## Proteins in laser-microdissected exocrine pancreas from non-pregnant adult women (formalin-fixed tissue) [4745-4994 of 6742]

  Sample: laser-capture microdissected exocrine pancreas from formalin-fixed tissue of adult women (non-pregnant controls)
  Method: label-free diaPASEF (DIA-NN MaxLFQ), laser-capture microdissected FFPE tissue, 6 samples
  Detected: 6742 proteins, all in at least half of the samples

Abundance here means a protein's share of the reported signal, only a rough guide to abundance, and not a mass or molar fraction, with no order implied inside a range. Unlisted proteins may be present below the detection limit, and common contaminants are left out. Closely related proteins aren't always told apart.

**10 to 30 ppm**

  ABCC1
  ACOX3
  ADIRF
  AFG1L
  AHDC1
  AKAP8
  ANKMY2
  ANKRD17
  ANKRD65
  APOBEC3F
  ARHGEF11
  ARHGEF40
  ARHGEF5
  ARMC6
  ARPP19
  AS3MT
  ATRN
  ATXN3
  B3GALNT2
  B3GLCT
  B3GNT7
  BLTP3A
  BMI1
  C1QB
  C4BPA
  CALCOCO2
  CARMIL1
  CASKIN2
  CCDC127
  CCPG1
  CDC34
  CDC42BPG
  CDK1
  CDKN1B
  CEBPZ
  CEMIP2
  CENPB
  CEP68
  CERS6
  CHD3
  CHPF
  CLN5
  COPZ2
  CRYBG1
  CRYZL1
  CTDP1
  DAB2IP
  DAPK1
  DCAF13
  DCAF5
  DCK
  DDHD2
  DDX20
  DDX31
  DEF6
  DENND2D
  DHRSX
  DNAJB12
  DOLK
  DPF2
  DPH5
  EDC3
  ELP4
  ENGASE
  ERAL1
  FAM120C
  FAM3A
  FAM50A
  FBXL18
  FBXO45
  FBXO6
  FMC1
  FUT1
  GATA4
  GBP1
  GCC2
  GCH1
  GDA
  GDPD1
  GET1
  GGCX
  GLA
  GLE1
  GLMN
  GOLGA1
  GON7
  GTF3C2
  GUCY1A1
  HACE1
  HCK
  HEATR5B
  HECA
  HERPUD1
  HIF1AN
  HPGDS
  HSPA12A
  IGHV3-7
  IKBKG
  INTS13
  IP6K1
  ISG15
  ITGA7
  ITM2B
  ITPK1
  KANK3
  KLHL42
  KRAS
  LARP1B
  LGALSL
  LGMN
  LMTK2
  MAN1B1
  MAP3K4
  MAP7D1
  MARCKSL1
  MARK3
  MBD1
  MCF2L
  MCM3AP
  MCM7
  MED4
  MEMO1
  MFAP4
  MGAT4A
  MIPEP
  MMP8
  MORC2
  MORC3
  MPP7
  MRPL48
  MRPS17
  MSH3
  MSTO1
  MTG1
  MTMR2
  MVK
  NAA20
  NACC1
  NDEL1
  NGFR
  NME7
  NT5DC2
  OBSL1
  ORC2
  ORC5
  PALM2AKAP2
  PAM
  PARP10
  PCNT
  PGGHG
  PHKG2
  PI4K2B
  PIGN
  PITPNC1
  PLD2
  PLEKHO2
  PNPLA2
  POLR3E
  POMP
  PPCDC
  PPFIA1
  PPP2R5B
  PRAM1
  PROM1
  PTBP2
  PTPN2
  RAB20
  RAB30
  RAB39A
  RABGAP1L
  RANBP6
  RAP2C
  RASA4
  RELCH
  RETREG2
  RFTN1
  RIPK3
  RMC1
  RNASE4
  RNF220
  ROGDI
  RPAP3
  SAP130
  SBF1
  SCG5
  SCIN
  SCO2
  SDC4
  SDCBP2
  SEMA3B
  SEPTIN5
  SH3KBP1
  SIPA1
  SIPA1L3
  SLC25A17
  SLC25A25
  SLC25A46
  SLC2A13
  SMARCA1
  SNCG
  SNX14
  SOWAHC
  SPECC1L
  SPON1
  SPTB
  SRPK2
  SRR
  STARD7
  TAOK2
  TBK1
  TBXAS1
  TDP2
  TECPR1
  TERF2
  TGFBR3
  TIMM21
  TIMM8B
  TIMP3
  TMEM238
  TMEM51
  TOX4
  TPRN
  TRAF6
  TRIM26
  TRIT1
  TRMU
  TRRAP
  TRUB1
  TSEN34
  TSPAN9
  TTC19
  TTC39B
  TTC4
  TUBAL3
  TXNL4A
  UACA
  UBR2
  UNC93B1
  USP53
  VARS2
  VPS37A
  VPS37B
  WDR45
  WDR6
  YIPF2
  ZBTB8OS
  ZC3H7B
  ZC3HAV1L
  ZDHHC5
  ZFP36L1